# Rhodotorula toruloides RHTO_02467 (Uncharacterized protein)

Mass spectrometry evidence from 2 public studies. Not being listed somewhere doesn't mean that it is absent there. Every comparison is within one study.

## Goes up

- Rhodotorula toruloides CBS 14 cells grown in batch bioreactor cultures under nitrogen limitation | xylose vs glucose as sole carbon source | 1.8-fold (n=3)
- Rhodotorula toruloides cells grown on xylose in batch bioreactors | 120 h stationary phase vs 48 h exponential phase | 4.1-fold (n=3)
- Rhodotorula toruloides cells grown on xylose in batch bioreactors | 168 h late stationary phase vs 48 h exponential phase | 4.7-fold (n=3)

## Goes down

- Rhodotorula toruloides cells grown on xylose in batch bioreactors | adapted strain with 20 mmol/L H2O2 (171 h) vs parental strain without H2O2 (168 h), both in late stationary phase | 2-fold (n=3)